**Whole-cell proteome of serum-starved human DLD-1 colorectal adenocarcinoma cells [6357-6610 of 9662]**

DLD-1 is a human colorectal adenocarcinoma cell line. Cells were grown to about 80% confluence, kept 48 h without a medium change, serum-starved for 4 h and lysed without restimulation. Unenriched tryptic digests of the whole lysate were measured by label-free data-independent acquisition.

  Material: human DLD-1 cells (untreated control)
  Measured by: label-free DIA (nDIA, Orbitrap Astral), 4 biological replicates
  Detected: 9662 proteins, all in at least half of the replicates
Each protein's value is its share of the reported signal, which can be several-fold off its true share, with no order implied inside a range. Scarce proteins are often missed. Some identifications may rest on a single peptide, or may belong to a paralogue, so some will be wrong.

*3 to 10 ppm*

| Gene | Accession | Name |
| --- | --- | --- |
| ABL2 | P42684 | Tyrosine-protein kinase ABL2 |
| ACBD7 | Q8N6N7 | Acyl-CoA-binding domain-containing protein 7 |
| ACD | Q96AP0 | Adrenocortical dysplasia protein homolog |
| ACSS1 | Q9NUB1 | Acetyl-coenzyme A synthetase 2-like, mitochondrial |
| AKAP10 | O43572 | A-kinase anchor protein 10, mitochondrial |
| ALG12 | Q9BV10 | Dol-P-Man:Man(7)GlcNAc(2)-PP-Dol alpha-1,6-mannosyltransferase |
| ALS2 | Q96Q42 | Alsin |
| ANKRD13A | Q8IZ07 | Ankyrin repeat domain-containing protein 13A |
| ANKRD54 | Q6NXT1 | Ankyrin repeat domain-containing protein 54 |
| AP4B1 | Q9Y6B7 | AP-4 complex subunit beta-1 |
| AP5S1 | Q9NUS5 | AP-5 complex subunit sigma-1 |
| APEX2 | Q9UBZ4 | DNA-(apurinic or apyrimidinic site) endonuclease 2 |
| ARFRP1 | Q13795 | ADP-ribosylation factor-related protein 1 |
| ARG2 | P78540 | Arginase-2, mitochondrial |
| ARHGAP10 | A1A4S6 | Rho GTPase-activating protein 10 |
| ARHGAP26 | Q9UNA1 | Rho GTPase-activating protein 26 |
| ARHGAP45 | Q92619 | Rho GTPase-activating protein 45 |
| ARHGEF35 | A5YM69 | Rho guanine nucleotide exchange factor 35 |
| ARRB2 | P32121 | Beta-arrestin-2 |
| ASAP2 | O43150 | Arf-GAP with SH3 domain, ANK repeat and PH domain-containing protein 2 |
| ASXL2 | Q76L83 | Putative Polycomb group protein ASXL2 |
| B3GNT2 | Q9NY97 | N-acetyllactosaminide beta-1,3-N-acetylglucosaminyltransferase 2 |
| B4GALT3 | O60512 | Beta-1,4-galactosyltransferase 3 |
| BCORL1 | Q5H9F3 | BCL-6 corepressor-like protein 1 |
| BECN1 | Q14457 | Beclin-1 |
| BLTP2 | Q14667 | Bridge-like lipid transfer protein family member 2 |
| BMP4 | P12644 | Bone morphogenetic protein 4 |
| BNIP2 | Q12982 | BCL2/adenovirus E1B 19 kDa protein-interacting protein 2 |
| BOK | Q9UMX3 | Bcl-2-related ovarian killer protein |
| BRF1 | Q92994 | Transcription factor IIIB 90 kDa subunit |
| C19orf47 | Q8N9M1 | Uncharacterized protein C19orf47 |
| C1orf174 | Q8IYL3 | UPF0688 protein C1orf174 |
| C2orf69 | Q8N8R5 | Mitochondrial protein C2orf69 |
| C6orf47 | O95873 | Uncharacterized protein C6orf47 |
| C9orf72 | Q96LT7 | Guanine nucleotide exchange factor C9orf72 |
| CA13 | Q8N1Q1 | Carbonic anhydrase 13 |
| CACTIN | Q8WUQ7 | Splicing factor Cactin |
| CADPS | Q9ULU8 | Calcium-dependent secretion activator 1 |
| CARD19 | Q96LW7 | Caspase recruitment domain-containing protein 19 |
| CBX2 | Q14781 | Chromobox protein homolog 2 |
| CCDC127 | Q96BQ5 | Coiled-coil domain-containing protein 127 |
| CCDC28A | Q8IWP9 | Coiled-coil domain-containing protein 28A |
| CCDC71 | Q8IV32 | Coiled-coil domain-containing protein 71 |
| CCNYL1 | Q8N7R7 | Cyclin-Y-like protein 1 |
| CDAN1 | Q8IWY9 | Codanin-1 |
| CDCA3 | Q99618 | Cell division cycle-associated protein 3 |
| CENATAC | Q86UT8 | Centrosomal AT-AC splicing factor |
| CHPF2 | Q9P2E5 | Chondroitin sulfate glucuronyltransferase |
| CLIC3 | O95833 | Chloride intracellular channel protein 3 |
| COA1 | Q9GZY4 | Cytochrome c oxidase assembly factor 1 homolog |
| COPRS | Q9NQ92 | Coordinator of PRMT5 and differentiation stimulator |
| COQ3 | Q9NZJ6 | Ubiquinone biosynthesis O-methyltransferase, mitochondrial |
| CREG1 | O75629 | Protein CREG1 |
| CRELD1 | Q96HD1 | Protein disulfide isomerase CRELD1 |
| CRTC2 | Q53ET0 | CREB-regulated transcription coactivator 2 |
| CTBS | Q01459 | Di-N-acetylchitobiase |
| CXCL5 | P42830 | C-X-C motif chemokine 5 |
| CYP2J2 | P51589 | Cytochrome P450 2J2 |
| DCBLD1 | Q8N8Z6 | Discoidin, CUB and LCCL domain-containing protein 1 |
| DCP1B | Q8IZD4 | mRNA-decapping enzyme 1B |
| DEF6 | Q9H4E7 | Differentially expressed in FDCP 6 homolog |
| DGKB | Q9Y6T7 | Diacylglycerol kinase beta |
| DIPK2A | Q8NDZ4 | Divergent protein kinase domain 2A |
| DIS3L | Q8TF46 | DIS3-like exonuclease 1 |
| DLG5 | Q8TDM6 | Disks large homolog 5 |
| DOK1 | Q99704 | Docking protein 1 |
| DROSHA | Q9NRR4 | Ribonuclease 3 |
| DTWD1 | Q8N5C7 | tRNA-uridine aminocarboxypropyltransferase 1 |
| DVL3 | Q92997 | Segment polarity protein dishevelled homolog DVL-3 |
| DYM | Q7RTS9 | Dymeclin |
| EHD2 | Q9NZN4 | EH domain-containing protein 2 |
| EPHA1 | P21709 | Ephrin type-A receptor 1 |
| EPHX2 | P34913 | Bifunctional epoxide hydrolase 2 |
| ERN2 | Q76MJ5 | Serine/threonine-protein kinase/endoribonuclease IRE2 |
| ERO1B | Q86YB8 | ERO1-like protein beta |
| ERRFI1 | Q9UJM3 | ERBB receptor feedback inhibitor 1 |
| ESS2 | Q96DF8 | Splicing factor ESS-2 homolog |
| ETS2 | P15036 | Protein C-ets-2 |
| EVX1 | P49640 | Homeobox even-skipped homolog protein 1 |
| FANCA | O15360 | Fanconi anemia group A protein |
| FARP2 | O94887 | FERM, ARHGEF and pleckstrin domain-containing protein 2 |
| FBXO11 | Q86XK2 | F-box only protein 11 |
| FGFR1OP2 | Q9NVK5 | FGFR1 oncogene partner 2 |
| FIG4 | Q92562 | Polyphosphoinositide phosphatase |
| FUT3 | P21217 | 3-galactosyl-N-acetylglucosaminide 4-alpha-L-fucosyltransferase FUT3 |
| GALT | P07902 | Galactose-1-phosphate uridylyltransferase |
| GATM | P50440 | Glycine amidinotransferase, mitochondrial |
| GDE1 | Q9NZC3 | Glycerophosphodiester phosphodiesterase 1 |
| GFOD1 | Q9NXC2 | Glucose-fructose oxidoreductase domain-containing protein 1 |
| GORASP1 | Q9BQQ3 | Golgi reassembly-stacking protein 1 |
| GPAM | Q9HCL2 | Glycerol-3-phosphate acyltransferase 1, mitochondrial |
| GPR180 | Q86V85 | Integral membrane protein GPR180 |
| GRAMD2B | Q96HH9 | GRAM domain-containing protein 2B |
| GRB7 | Q14451 | Growth factor receptor-bound protein 7 |
| GSTM4 | Q03013 | Glutathione S-transferase Mu 4 |
| GTF2A1L | Q9UNN4 | TFIIA-alpha and beta-like factor |
| HAUS2 | Q9NVX0 | HAUS augmin-like complex subunit 2 |
| HAUS7 | Q99871 | HAUS augmin-like complex subunit 7 |
| HERC5 | Q9UII4 | E3 ISG15--protein ligase HERC5 |
| HGSNAT | Q68CP4 | Heparan-alpha-glucosaminide N-acetyltransferase |
| HMGXB4 | Q9UGU5 | HMG domain-containing protein 4 |
| HOXC13 | P31276 | Homeobox protein Hox-C13 |
| HOXC8 | P31273 | Homeobox protein Hox-C8 |
| HPS5 | Q9UPZ3 | BLOC-2 complex member HPS5 |
| HUS1 | O60921 | Checkpoint protein HUS1 |
| ICA1 | Q05084 | Islet cell autoantigen 1 |
| IFT56 | A0AVF1 | Intraflagellar transport protein 56 |
| IKBKG | Q9Y6K9 | NF-kappa-B essential modulator |
| IL17RA | Q96F46 | Interleukin-17 receptor A |
| ILRUN | Q9H6K1 | Protein ILRUN |
| ING4 | Q9UNL4 | Inhibitor of growth protein 4 |
| ITFG1 | Q8TB96 | T-cell immunomodulatory protein |
| JMJD1C | Q15652 | Probable JmjC domain-containing histone demethylation protein 2C |
| JMJD4 | Q9H9V9 | 2-oxoglutarate and iron-dependent oxygenase JMJD4 |
| JMJD8 | Q96S16 | JmjC domain-containing protein 8 |
| KANK1 | Q14678 | KN motif and ankyrin repeat domain-containing protein 1 |
| KANSL1 | Q7Z3B3 | KAT8 regulatory NSL complex subunit 1 |
| KDM4A | O75164 | Lysine-specific demethylase 4A |
| KDM6A | O15550 | Lysine-specific demethylase 6A |
| KHDC4 | Q7Z7F0 | KH homology domain-containing protein 4 |
| KHK | P50053 | Ketohexokinase |
| KIFC3 | Q9BVG8 | Kinesin-like protein KIFC3 |
| LENG9 | Q96B70 | Leukocyte receptor cluster member 9 |
| LHPP | Q9H008 | Phospholysine phosphohistidine inorganic pyrophosphate phosphatase |
| LRRC8D | Q7L1W4 | Volume-regulated anion channel subunit LRRC8D |
| LZTR1 | Q8N653 | Leucine-zipper-like transcriptional regulator 1 |
| MALSU1 | Q96EH3 | Mitochondrial assembly of ribosomal large subunit protein 1 |
| MAN2B2 | Q9Y2E5 | Epididymis-specific alpha-mannosidase |
| MANSC1 | Q9H8J5 | MANSC domain-containing protein 1 |
| MARCHF6 | O60337 | E3 ubiquitin-protein ligase MARCHF6 |
| MARVELD2 | Q8N4S9 | MARVEL domain-containing protein 2 |
| MAZ | P56270 | Myc-associated zinc finger protein |
| MCRS1 | Q96EZ8 | Microspherule protein 1 |
| MED13 | Q9UHV7 | Mediator of RNA polymerase II transcription subunit 13 |
| MED21 | Q13503 | Mediator of RNA polymerase II transcription subunit 21 |
| MED9 | Q9NWA0 | Mediator of RNA polymerase II transcription subunit 9 |
| MEF2C | Q06413 | Myocyte-specific enhancer factor 2C |
| MELK | Q14680 | Maternal embryonic leucine zipper kinase |
| MFSD6 | Q6ZSS7 | Major facilitator superfamily domain-containing protein 6 |
| MICOS10 | Q5TGZ0 | MICOS complex subunit MIC10 |
| MLPH | Q9BV36 | Melanophilin |
| MMP15 | P51511 | Matrix metalloproteinase-15 |
| MPLKIP | Q8TAP9 | M-phase-specific PLK1-interacting protein |
| MPP2 | Q14168 | MAGUK p55 subfamily member 2 |
| MSRB2 | Q9Y3D2 | Methionine-R-sulfoxide reductase B2, mitochondrial |
| MTMR10 | Q9NXD2 | Myotubularin-related protein 10 |
| MUC13 | Q9H3R2 | Mucin-13 |
| MUC5B | Q9HC84 | Mucin-5B |
| MYL4 | P12829 | Myosin light chain 4 |
| MYLK | Q15746 | Myosin light chain kinase, smooth muscle |
| MYORG | Q6NSJ0 | Myogenesis-regulating glycosidase |
| NABP2 | Q9BQ15 | SOSS complex subunit B1 |
| NARF | Q9UHQ1 | Nuclear prelamin A recognition factor |
| NEU2 | Q9Y3R4 | Sialidase-2 |
| NFX1 | Q12986 | Transcriptional repressor NF-X1 |
| NFYA | P23511 | Nuclear transcription factor Y subunit alpha |
| NKIRAS1 | Q9NYS0 | NF-kappa-B inhibitor-interacting Ras-like protein 1 |
| NOL12 | Q9UGY1 | Nucleolar protein 12 |
| NR2C1 | P13056 | Nuclear receptor subfamily 2 group C member 1 |
| NT5DC1 | Q5TFE4 | 5'-nucleotidase domain-containing protein 1 |
| PACS2 | Q86VP3 | Phosphofurin acidic cluster sorting protein 2 |
| PANX1 | Q96RD7 | Pannexin-1 |
| PASK | Q96RG2 | PAS domain-containing serine/threonine-protein kinase |
| PATZ1 | Q9HBE1 | POZ-, AT hook-, and zinc finger-containing protein 1 |
| PCGF1 | Q9BSM1 | Polycomb group RING finger protein 1 |
| PDE8A | O60658 | High affinity cAMP-specific and IBMX-insensitive 3',5'-cyclic phosphodiesterase 8A |
| PDSS1 | Q5T2R2 | All trans-polyprenyl-diphosphate synthase PDSS1 |
| PLAAT3 | P53816 | Phospholipase A and acyltransferase 3 |
| PLCG2 | P16885 | 1-phosphatidylinositol 4,5-bisphosphate phosphodiesterase gamma-2 |
| PLSCR3 | Q9NRY6 | Phospholipid scramblase 3 |
| PNKD | Q8N490 | Probable thioesterase PNKD |
| PNPLA4 | P41247 | Patatin-like phospholipase domain-containing protein 4 |
| PNPLA7 | Q6ZV29 | Patatin-like phospholipase domain-containing protein 7 |
| POLE2 | P56282 | DNA polymerase epsilon subunit 2 |
| PPP1R12C | Q9BZL4 | Protein phosphatase 1 regulatory subunit 12C |
| PPP1R37 | O75864 | Protein phosphatase 1 regulatory subunit 37 |
| PRKAB2 | O43741 | 5'-AMP-activated protein kinase subunit beta-2 |
| PRMT9 | Q6P2P2 | Protein arginine N-methyltransferase 9 |
| PRR15L | Q9BU68 | Proline-rich protein 15-like protein |
| PTGES | O14684 | Prostaglandin E synthase |
| PTPRE | P23469 | Receptor-type tyrosine-protein phosphatase epsilon |
| PXK | Q7Z7A4 | PX domain-containing protein kinase-like protein |
| R3HDM1 | Q15032 | R3H domain-containing protein 1 |
| RABL2A | Q9UBK7 | Rab-like protein 2A |
| RAD54L2 | Q9Y4B4 | Helicase ARIP4 |
| RAMAC | Q9BTL3 | RNA guanine-N7 methyltransferase activating subunit |
| RBPMS | Q93062 | RNA-binding protein with multiple splicing |
| RCCD1 | A6NED2 | RCC1 domain-containing protein 1 |
| RTTN | Q86VV8 | Rotatin |
| RUNX3 | Q13761 | Runt-related transcription factor 3 |
| SACS | Q9NZJ4 | Sacsin |
| SAP30 | O75446 | Histone deacetylase complex subunit SAP30 |
| SECISBP2L | Q93073 | Selenocysteine insertion sequence-binding protein 2-like |
| SELENOH | Q8IZQ5 | Selenoprotein H |
| SENP8 | Q96LD8 | Sentrin-specific protease 8 |
| SERPINE2 | P07093 | Glia-derived nexin |
| SH2D3A | Q9BRG2 | SH2 domain-containing protein 3A |
| SIN3B | O75182 | Paired amphipathic helix protein Sin3b |
| SLC15A4 | Q8N697 | Solute carrier family 15 member 4 |
| SLC17A5 | Q9NRA2 | Sialin |
| SLC20A2 | Q08357 | Sodium-dependent phosphate transporter 2 |
| SLC25A25 | Q6KCM7 | Mitochondrial adenyl nucleotide antiporter SLC25A25 |
| SLC25A36 | Q96CQ1 | Solute carrier family 25 member 36 |
| SLC35E1 | Q96K37 | Solute carrier family 35 member E1 |
| SLC39A3 | Q9BRY0 | Zinc transporter ZIP3 |
| SLC43A1 | O75387 | Large neutral amino acids transporter small subunit 3 |
| SLC5A3 | P53794 | Sodium/myo-inositol cotransporter |
| SOX8 | P57073 | Transcription factor SOX-8 |
| SPHK2 | Q9NRA0 | Sphingosine kinase 2 |
| STAP2 | Q9UGK3 | Signal-transducing adaptor protein 2 |
| STEAP4 | Q687X5 | Metalloreductase STEAP4 |
| SUV39H1 | O43463 | Histone-lysine N-methyltransferase SUV39H1 |
| TADA3 | O75528 | Transcriptional adapter 3 |
| TAF3 | Q5VWG9 | Transcription initiation factor TFIID subunit 3 |
| TBC1D10A | Q9BXI6 | TBC1 domain family member 10A |
| TBC1D8B | Q0IIM8 | TBC1 domain family member 8B |
| TCF12 | Q99081 | Transcription factor 12 |
| TEDC1 | Q86SX3 | Tubulin epsilon and delta complex protein 1 |
| TGFBR1 | P36897 | TGF-beta receptor type-1 |
| THTPA | Q9BU02 | Thiamine-triphosphatase |
| TIMP3 | P35625 | Metalloproteinase inhibitor 3 |
| TMC4 | Q7Z404 | Voltage-gated chloride channel TMC4 |
| TMEM138 | Q9NPI0 | Transmembrane protein 138 |
| TMEM161A | Q9NX61 | Transmembrane protein 161A |
| TMEM35B | Q8NCS4 | Transmembrane protein 35B |
| TMEM63B | Q5T3F8 | Mechanosensitive cation channel TMEM63B |
| TMEM68 | Q96MH6 | DGAT1/2-independent enzyme synthesizing storage lipids |
| TMPPE | Q6ZT21 | Transmembrane protein with metallophosphoesterase domain |
| TNIK | Q9UKE5 | TRAF2 and NCK-interacting protein kinase |
| TNRC6A | Q8NDV7 | Trinucleotide repeat-containing gene 6A protein |
| TOR4A | Q9NXH8 | Torsin-4A |
| TRAPPC6A | O75865 | Trafficking protein particle complex subunit 6A |
| TRAPPC9 | Q96Q05 | Trafficking protein particle complex subunit 9 |
| TRIM47 | Q96LD4 | E3 ubiquitin-protein ligase TRIM47 |
| TRNAU1AP | Q9NX07 | tRNA selenocysteine 1-associated protein 1 |
| TSC22D4 | Q9Y3Q8 | TSC22 domain family protein 4 |
| TTC21B | Q7Z4L5 | Tetratricopeptide repeat protein 21B |
| TTC38 | Q5R3I4 | Tetratricopeptide repeat protein 38 |
| TUT4 | Q5TAX3 | Terminal uridylyltransferase 4 |
| UGGT2 | Q9NYU1 | UDP-glucose:glycoprotein glucosyltransferase 2 |
| USF2 | Q15853 | Upstream stimulatory factor 2 |
| VPS54 | Q9P1Q0 | Vacuolar protein sorting-associated protein 54 |
| VRK3 | Q8IV63 | Serine/threonine-protein kinase VRK3 |
| WDR35 | Q9P2L0 | WD repeat-containing protein 35 |
| WDR45 | Q9Y484 | WD repeat domain phosphoinositide-interacting protein 4 |
| WDR53 | Q7Z5U6 | WD repeat-containing protein 53 |
| WDR59 | Q6PJI9 | GATOR2 complex protein WDR59 |
| WWP2 | O00308 | NEDD4-like E3 ubiquitin-protein ligase WWP2 |
| ZBTB11 | O95625 | Zinc finger and BTB domain-containing protein 11 |
| ZBTB40 | Q9NUA8 | Zinc finger and BTB domain-containing protein 40 |
| ZNF143 | P52747 | Zinc finger protein 143 |
| ZNF316 | A6NFI3 | Zinc finger protein 316 |
| ZNF385A | Q96PM9 | Zinc finger protein 385A |
| ZSWIM8 | A7E2V4 | Zinc finger SWIM domain-containing protein 8 |